F-box protein 28 (Fbxo28), Rattus norvegicus

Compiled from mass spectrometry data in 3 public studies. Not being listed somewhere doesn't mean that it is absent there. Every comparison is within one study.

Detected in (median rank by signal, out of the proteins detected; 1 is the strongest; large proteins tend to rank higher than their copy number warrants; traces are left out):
* R28 cells	no. 2100 of 4200 (1 study)
* INS-1E cells	no. 6900 of 10000 (1 study)

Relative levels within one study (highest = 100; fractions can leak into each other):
* fractions of INS-1E cells: nucleus 100, membranes 14, whole 13

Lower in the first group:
* NHE6 knockout vs wild type, in hippocampus of 8.5-month-old male rats: 1.3× (n=7)

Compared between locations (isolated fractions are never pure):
* nucleus vs total lysate, in Rattus norvegicus INS-1E cells: 7.4× higher (n=3)